== nop58 NOP58 ribonucleoprotein in Xenopus tropicalis ==

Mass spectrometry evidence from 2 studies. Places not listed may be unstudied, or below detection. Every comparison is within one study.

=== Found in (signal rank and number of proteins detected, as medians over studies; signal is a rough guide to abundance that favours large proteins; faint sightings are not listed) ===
* toe tip with claw: no. 1100 of 2100 (1 study)
* embryo: no. 1000 of 1900 (1 study)
* back skin: no. 1400 of 2100 (1 study)
* toe tip: no. 1500 of 2300 (1 study)